**Proteome of CD31-sorted brain endothelial cells from 3-month-old wild-type mice (rows 1–277 of 3047)**

Endothelial cells were isolated from whole mouse brains (olfactory bulb removed) by enzymatic and mechanical dissociation, myelin and red-cell removal, and magnetic sorting on the endothelial surface marker CD31 (PECAM-1). The sorted cells were lysed and their proteins measured by label-free mass spectrometry. These cells line brain capillaries and form the blood–brain barrier.

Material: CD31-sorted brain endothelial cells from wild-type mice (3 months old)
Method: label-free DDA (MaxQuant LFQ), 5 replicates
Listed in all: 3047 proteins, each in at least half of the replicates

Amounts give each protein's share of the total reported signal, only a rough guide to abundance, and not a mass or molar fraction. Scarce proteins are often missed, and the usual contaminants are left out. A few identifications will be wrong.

ATP synthase F(1) complex catalytic subunit beta, mitochondrial (Atp5f1b): 1.7%; ATP synthase F(1) complex subunit alpha, mitochondrial (Atp5f1a): 1.7%; Glyceraldehyde-3-phosphate dehydrogenase (Gapdh): 1%; Aconitate hydratase, mitochondrial (Aco2): 0.99%; Protein disulfide-isomerase A3 (Pdia3): 0.88%; Malate dehydrogenase, mitochondrial (Mdh2): 0.87%; Vimentin (Vim): 0.86%; Aldehyde dehydrogenase, mitochondrial (Aldh2): 0.82%; Clathrin heavy chain 1 (Cltc): 0.76%; Pyruvate kinase PKM (Pkm): 0.72%; Endoplasmic reticulum chaperone BiP (Hspa5): 0.71%; Sodium/potassium-transporting ATPase subunit alpha-1 (Atp1a1): 0.7%; Endoplasmin (Hsp90b1): 0.66%; Histone H4 (H4c1): 0.66%; Calreticulin (Calr): 0.63%; Alpha-enolase (Eno1): 0.59%; Peptidyl-prolyl cis-trans isomerase A (Ppia): 0.54%; Creatine kinase B-type (Ckb): 0.53%; Heat shock cognate 71 kDa protein (Hspa8): 0.52%; 60 kDa heat shock protein, mitochondrial (Hspd1): 0.52%; Trifunctional enzyme subunit alpha, mitochondrial (Hadha): 0.51%; Heterogeneous nuclear ribonucleoproteins A2/B1 (Hnrnpa2b1): 0.5%; Spectrin alpha chain, non-erythrocytic 1 (Sptan1): 0.49%.
Glutamate dehydrogenase 1, mitochondrial (Glud1): 0.49%; Spectrin beta chain, non-erythrocytic 1 (Sptbn1): 0.49%; Malate dehydrogenase, cytoplasmic (Mdh1): 0.48%; Heat shock protein HSP 90-beta (Hsp90ab1): 0.47%; Phosphoglycerate kinase 1 (Pgk1): 0.47%; Myosin-9 (Myh9): 0.44%; Aspartate aminotransferase, mitochondrial (Got2): 0.44%; Epoxide hydrolase 1 (Ephx1): 0.42%; Talin-1 (Tln1): 0.4%; Protein disulfide-isomerase (P4hb): 0.39%; Glycerol-3-phosphate dehydrogenase, mitochondrial (Gpd2): 0.38%; Solute carrier family 2, facilitated glucose transporter member 1 (Slc2a1): 0.38%; Fructose-bisphosphate aldolase A (Aldoa): 0.36%; 3-ketoacyl-CoA thiolase, mitochondrial (Acaa2): 0.36%; Citrate synthase, mitochondrial (Cs): 0.36%; Annexin A5 (Anxa5): 0.36%; ADP/ATP translocase 2 (Slc25a5): 0.36%; Transitional endoplasmic reticulum ATPase (Vcp): 0.35%; Transketolase (Tkt): 0.35%; Heat shock protein HSP 90-alpha (Hsp90aa1): 0.34%; Elongation factor 1-alpha 1 (Eef1a1): 0.34%; Chloride intracellular channel protein 6 (Clic6): 0.34%; Filamin-A (Flna): 0.33%.
AHNAK nucleoprotein (Ahnak): 0.33%; Solute carrier family 25 member 3 (Slc25a3): 0.33%; Myosin-11 (Myh11): 0.32%; ATP-dependent translocase ABCB1 (Abcb1a): 0.32%; Elongation factor 2 (Eef2): 0.31%; Triosephosphate isomerase (Tpi1): 0.31%; Calnexin (Canx): 0.31%; Peroxiredoxin-1 (Prdx1): 0.31%; Glucose-6-phosphate isomerase (Gpi): 0.3%; Sodium/potassium-transporting ATPase subunit alpha-2 (Atp1a2): 0.3%; ADP/ATP translocase 1 (Slc25a4): 0.3%; 4-aminobutyrate aminotransferase, mitochondrial (Abat): 0.29%; Superoxide dismutase [Cu-Zn] (Sod1): 0.29%; Ezrin (Ezr): 0.28%; Cytoplasmic dynein 1 heavy chain 1 (Dync1h1): 0.28%; Non-selective voltage-gated ion channel VDAC1 (Vdac1): 0.28%; Isocitrate dehydrogenase [NAD] subunit alpha, mitochondrial (Idh3a): 0.27%; Heterogeneous nuclear ribonucleoprotein U (Hnrnpu): 0.27%; Long-chain specific acyl-CoA dehydrogenase, mitochondrial (Acadl): 0.27%; Amino acid transporter heavy chain SLC3A2 (Slc3a2): 0.27%; 2-oxoglutarate dehydrogenase complex component E1 (Ogdh): 0.27%; Stress-70 protein, mitochondrial (Hspa9): 0.27%; Carbonic anhydrase 2 (Ca2): 0.26%.
Vinculin (Vcl): 0.26%; Hexokinase-1 (Hk1): 0.26%; Electron transfer flavoprotein subunit alpha, mitochondrial (Etfa): 0.26%; Cytochrome b-c1 complex subunit 1, mitochondrial (Uqcrc1): 0.26%; Cofilin-1 (Cfl1): 0.26%; MICOS complex subunit Mic60 (Immt): 0.25%; Moesin (Msn): 0.25%; Integrin beta-1 (Itgb1): 0.25%; Isocitrate dehydrogenase [NADP], mitochondrial (Idh2): 0.25%; ATP synthase peripheral stalk subunit b, mitochondrial (Atp5pb): 0.25%; ATP synthase peripheral stalk subunit OSCP, mitochondrial (Atp5po): 0.25%; Protein disulfide-isomerase A4 (Pdia4): 0.25%; Peroxiredoxin-5, mitochondrial (Prdx5): 0.25%; Filamin-B (Flnb): 0.24%; L-lactate dehydrogenase A chain (Ldha): 0.24%; 14-3-3 protein zeta/delta (Ywhaz): 0.23%; Heterogeneous nuclear ribonucleoprotein K (Hnrnpk): 0.23%; Sodium/potassium-transporting ATPase subunit beta-1 (Atp1b1): 0.23%; Succinate dehydrogenase [ubiquinone] flavoprotein subunit, mitochondrial (Sdha): 0.23%; Cytochrome c oxidase subunit 2 (Mtco2): 0.22%; Cytochrome b-c1 complex subunit 2, mitochondrial (Uqcrc2): 0.22%; Solute carrier family 12 member 2 (Slc12a2): 0.22%; 14-3-3 protein epsilon (Ywhae): 0.22%.
Electron transfer flavoprotein subunit beta (Etfb): 0.22%; Dihydrolipoyl dehydrogenase, mitochondrial (Dld): 0.22%; ATP synthase peripheral stalk subunit d, mitochondrial (Atp5pd): 0.21%; High mobility group protein B1 (Hmgb1): 0.21%; Transthyretin (Ttr): 0.21%; Trifunctional enzyme subunit beta, mitochondrial (Hadhb): 0.21%; Myosin light polypeptide 6 (Myl6): 0.2%; Alpha-actinin-4 (Actn4): 0.2%; Methylmalonate-semialdehyde/malonate-semialdehyde dehydrogenase [acylating], mitochondrial (Aldh6a1): 0.2%; Transgelin-2 (Tagln2): 0.2%; Phosphoglycerate mutase 1 (Pgam1): 0.2%; L-lactate dehydrogenase B chain (Ldhb): 0.2%; Dihydropyrimidinase-related protein 2 (Dpysl2): 0.19%; Ubiquitin-like modifier-activating enzyme 1 (Uba1): 0.19%; Plectin (Plec): 0.19%; Protein-glutamine gamma-glutamyltransferase 2 (Tgm2): 0.19%; Caveolae-associated protein 1 (Cavin1): 0.19%; Cytochrome c oxidase subunit 4 isoform 1, mitochondrial (Cox4i1): 0.19%; Glutathione S-transferase Mu 1 (Gstm1): 0.19%; Amine oxidase [flavin-containing] B (Maob): 0.19%; Acetyl-CoA acetyltransferase, mitochondrial (Acat1): 0.18%; Thymosin beta-4 (Tmsb4x): 0.18%; Amine oxidase [flavin-containing] A (Maoa): 0.18%.
Na(+)/H(+) exchange regulatory cofactor NHE-RF2 (Nherf2): 0.18%; Histone H2B type 1-K (H2bc12/H2bc4/H2bc9/…): 0.18%; Caveolin-1 (Cav1): 0.18%; Neutral alpha-glucosidase AB (Ganab): 0.18%; Pyruvate carboxylase, mitochondrial (Pc): 0.18%; Lamin-B1 (Lmnb1): 0.17%; Hydroxyacyl-coenzyme A dehydrogenase, mitochondrial (Hadh): 0.17%; Ras GTPase-activating-like protein IQGAP1 (Iqgap1): 0.17%; Heterogeneous nuclear ribonucleoprotein A3 (Hnrnpa3): 0.17%; Synaptic vesicle membrane protein VAT-1 homolog (Vat1): 0.17%; Annexin A3 (Anxa3): 0.17%; Rho GDP-dissociation inhibitor 1 (Arhgdia): 0.17%; Cysteine and glycine-rich protein 1 (Csrp1): 0.16%; Prelamin-A/C (Lmna): 0.16%; Heat shock 70 kDa protein 12B (Hspa12b): 0.16%; Sarcoplasmic/endoplasmic reticulum calcium ATPase 2 (Atp2a2): 0.16%; Caldesmon 1 (Cald1): 0.16%; Non-selective voltage-gated ion channel VDAC2 (Vdac2): 0.16%; Transgelin (Tagln): 0.15%; Cytochrome c oxidase subunit 6B1 (Cox6b1): 0.15%; Destrin (Dstn): 0.15%; Prothymosin alpha (Ptma): 0.15%; Succinate--CoA ligase [ADP-forming] subunit beta, mitochondrial (Sucla2): 0.15%.
Peroxiredoxin-2 (Prdx2): 0.15%; Cytochrome c oxidase subunit 5A, mitochondrial (Cox5a): 0.15%; Cytochrome c oxidase subunit 5B, mitochondrial (Cox5b): 0.15%; Tight junction protein 1 (Tjp1): 0.15%; Extended synaptotagmin-1 (Esyt1): 0.15%; Phosphatidylethanolamine-binding protein 1 (Pebp1): 0.14%; Histone H1.0 (H1-0): 0.14%; Cathepsin D (Ctsd): 0.14%; Fumarate hydratase, mitochondrial (Fh): 0.14%; Splicing factor, proline- and glutamine-rich (Sfpq): 0.14%; NADH-ubiquinone oxidoreductase 75 kDa subunit, mitochondrial (Ndufs1): 0.14%; Heterochromatin protein 1-binding protein 3 (Hp1bp3): 0.14%; Cysteine-rich protein 2 (Crip2): 0.14%; Protein disulfide-isomerase A6 (Pdia6): 0.14%; Transaldolase (Taldo1): 0.14%; Microtubule-associated protein 4 (Map4): 0.14%; NADH dehydrogenase [ubiquinone] flavoprotein 1, mitochondrial (Ndufv1): 0.13%; NADH-cytochrome b5 reductase 3 (Cyb5r3): 0.13%; Keratin, type I cytoskeletal 18 (Krt18): 0.13%; 10 kDa heat shock protein, mitochondrial (Hspe1): 0.13%; Isocitrate dehydrogenase (Idh3b): 0.13%; 14-3-3 protein theta (Ywhaq): 0.13%; Alpha-actinin-1 (Actn1): 0.13%.
Electrogenic aspartate/glutamate antiporter SLC25A12, mitochondrial (Slc25a12): 0.13%; Peroxiredoxin-6 (Prdx6): 0.13%; Very long-chain specific acyl-CoA dehydrogenase, mitochondrial (Acadvl): 0.13%; Succinyl-CoA:3-ketoacid coenzyme A transferase 1, mitochondrial (Oxct1): 0.13%; Isobutyryl-CoA dehydrogenase, mitochondrial (Acad8): 0.13%; Peptidyl-prolyl cis-trans isomerase B (Ppib): 0.13%; Heat shock protein beta-1 (Hspb1): 0.13%; Histone H1.4 (H1-4): 0.13%; Isovaleryl-CoA dehydrogenase, mitochondrial (Ivd): 0.12%; Basal cell adhesion molecule (Bcam): 0.12%; Histone H1.2 (H1-2): 0.12%; Prohibitin 1 (Phb1): 0.12%; Superoxide dismutase [Mn], mitochondrial (Sod2): 0.12%; Anion exchange protein 2 (Slc4a2): 0.12%; WD repeat-containing protein 1 (Wdr1): 0.12%; Cytochrome b-c1 complex subunit 6, mitochondrial (Uqcrh): 0.12%; Parkinson disease protein 7 homolog (Park7): 0.12%; ATP synthase F(1) complex subunit gamma, mitochondrial (Atp5f1c): 0.12%; Nucleolin (Ncl): 0.12%; Glutathione S-transferase A4 (Gsta4): 0.12%; Integrin alpha-1 (Itga1): 0.11%; Large ribosomal subunit protein eL6 (Rpl6): 0.11%; Parathymosin (Ptms): 0.11%.
Chloride intracellular channel protein 4 (Clic4): 0.11%; Elongation factor Tu, mitochondrial (Tufm): 0.11%; Dolichyl-diphosphooligosaccharide--protein glycosyltransferase subunit 1 (Rpn1): 0.11%; Cell division control protein 42 homolog (Cdc42): 0.11%; Sodium-driven chloride bicarbonate exchanger (Slc4a10): 0.11%; Heterogeneous nuclear ribonucleoprotein A1 (Hnrnpa1): 0.11%; Pyruvate dehydrogenase E1 component subunit beta, mitochondrial (Pdhb): 0.11%; Adenylyl cyclase-associated protein 1 (Cap1): 0.11%; Extended synaptotagmin-2 (Esyt2): 0.11%; 2',3'-cyclic-nucleotide 3'-phosphodiesterase (Cnp): 0.11%; Small ribosomal subunit protein eS1 (Rps3a): 0.11%; Tensin-1 (Tns1): 0.11%; Albumin (Alb): 0.11%; Aldo-keto reductase family 1 member A1 (Akr1a1): 0.11%; Enoyl-CoA hydratase, mitochondrial (Echs1): 0.11%; Cytochrome b-c1 complex subunit Rieske, mitochondrial (Uqcrfs1): 0.1%; 14-3-3 protein gamma (Ywhag): 0.1%; Cytochrome c oxidase subunit 6C (Cox6c): 0.1%; Medium-chain specific acyl-CoA dehydrogenase, mitochondrial (Acadm): 0.1%; Stress-induced-phosphoprotein 1 (Stip1): 0.1%; Dihydrolipoyllysine-residue succinyltransferase component of 2-oxoglutarate dehydrogenase complex, mitochondrial (Dlst): 0.1%; GTP-binding nuclear protein Ran (Ran): 0.1%; Nucleophosmin (Npm1): 0.1%.
Propionyl-CoA carboxylase beta chain, mitochondrial (Pccb): 0.1%; GTP:AMP phosphotransferase AK3, mitochondrial (Ak3): 0.1%; Serpin H1 (Serpinh1): 0.1%; Septin-7 (Septin7): 0.1%; Utrophin (Utrn): 0.1%; Glutamine synthetase (Glul): 0.1%; Propionyl-CoA carboxylase alpha chain, mitochondrial (Pcca): 0.099%; Integrin alpha-6 (Itga6): 0.098%; Glutamine amidotransferase-like class 1 domain-containing protein 3, mitochondrial (Gatd3): 0.098%; Profilin-1 (Pfn1): 0.097%; Copper transport protein ATOX1 (Atox1): 0.096%; Na(+)/H(+) exchange regulatory cofactor NHE-RF1 (Nherf1): 0.096%; Succinate--CoA ligase [ADP/GDP-forming] subunit alpha, mitochondrial (Suclg1): 0.095%; Plastin-3 (Pls3): 0.095%; Myelin basic protein (Mbp): 0.095%; Succinate dehydrogenase [ubiquinone] iron-sulfur subunit, mitochondrial (Sdhb): 0.094%; Cytochrome c1, heme protein, mitochondrial (Cyc1): 0.094%; Enoyl-CoA delta isomerase 1, mitochondrial (Eci1): 0.094%; Large ribosomal subunit protein uL4 (Rpl4): 0.093%; Large ribosomal subunit protein uL30 (Rpl7): 0.093%; Guanine nucleotide-binding protein G(i) subunit alpha-2 (Gnai2): 0.093%; Hypoxia up-regulated protein 1 (Hyou1): 0.093%; Myelin proteolipid protein (Plp1): 0.092%.
Delta-1-pyrroline-5-carboxylate dehydrogenase, mitochondrial (Aldh4a1): 0.092%; Thioredoxin-dependent peroxide reductase, mitochondrial (Prdx3): 0.09%; Calumenin (Calu): 0.09%; Electron transfer flavoprotein-ubiquinone oxidoreductase, mitochondrial (Etfdh): 0.09%; EH domain-containing protein 2 (Ehd2): 0.089%; Guanine nucleotide-binding protein G(I)/G(S)/G(T) subunit beta-1 (Gnb1): 0.089%; Mitochondrial proton/calcium exchanger protein (Letm1): 0.089%; Heterogeneous nuclear ribonucleoprotein L (Hnrnpl): 0.089%; Autotaxin (Enpp2): 0.087%; V-type proton ATPase catalytic subunit A (Atp6v1a): 0.087%; Dihydrolipoyllysine-residue acetyltransferase component of pyruvate dehydrogenase complex, mitochondrial (Dlat): 0.087%; Heterogeneous nuclear ribonucleoprotein D0 (Hnrnpd): 0.086%; Membrane-associated progesterone receptor component 1 (Pgrmc1): 0.086%; NADH dehydrogenase [ubiquinone] iron-sulfur protein 3, mitochondrial (Ndufs3): 0.086%; ATP synthase F(0) complex subunit e, mitochondrial (Atp5me): 0.086%; Neuronal membrane glycoprotein M6-a (Gpm6a): 0.086%; Actin-related protein 3 (Actr3): 0.086%; Large ribosomal subunit protein uL3 (Rpl3): 0.086%; Small ribosomal subunit protein eS4 (Rps4x): 0.085%; Glutathione S-transferase P 1 (Gstp1/Gstp2): 0.085%; Pyridoxal kinase (Pdxk): 0.084%; Pyruvate dehydrogenase E1 component subunit alpha, somatic form, mitochondrial (Pdha1): 0.084%; Tropomyosin alpha-4 chain (Tpm4): 0.084%.
Prohibitin-2 (Phb2): 0.084%; Apoptosis-inducing factor 1, mitochondrial (Aifm1): 0.084%; Caveolae-associated protein 2 (Cavin2): 0.083%; Rab GDP dissociation inhibitor beta (Gdi2): 0.083%; Cytochrome b-c1 complex subunit 8 (Uqcrq): 0.083%; Acyl-CoA-binding protein (Dbi): 0.082%; Transferrin receptor protein 1 (Tfrc): 0.082%; CDGSH iron-sulfur domain-containing protein 1 (Cisd1): 0.082%; Synaptic vesicle membrane protein VAT-1 homolog-like (Vat1l): 0.081%; Large ribosomal subunit protein eL13 (Rpl13): 0.081%; Alpha-aminoadipic semialdehyde dehydrogenase (Aldh7a1): 0.081%; Carbonyl reductase [NADPH] 2 (Cbr2): 0.081%; Calpain-2 catalytic subunit (Capn2): 0.08%; Serine hydrolase BPHL (Bphl): 0.08%; Calcium-transporting ATPase (Atp2b3): 0.08%; Leukotriene A-4 hydrolase (Lta4h): 0.079%; Ras-related protein Rab-14 (Rab14): 0.079%; Basigin (Bsg): 0.079%; Succinate-semialdehyde dehydrogenase, mitochondrial (Aldh5a1): 0.079%; Protein NipSnap homolog 2 (Nipsnap2): 0.079%; Catenin beta-1 (Ctnnb1): 0.078%; Sorbin and SH3 domain-containing protein 2 (Sorbs2): 0.078%; ATP-dependent RNA helicase A (Dhx9): 0.078%.
Septin-2 (Septin2): 0.078%.

Mitochondrial energy metabolism enzymes, ER chaperones and cytoskeletal proteins lead the list, and the glucose transporter GLUT1 (Slc2a1), a hallmark of blood–brain barrier endothelium, ranks among the most abundant proteins. Smooth-muscle myosin (Myh11) and the brain-type creatine kinase (Ckb) point to some carry-over of mural cells and other brain cells, which is typical of magnetic-bead enrichment rather than pure sorting.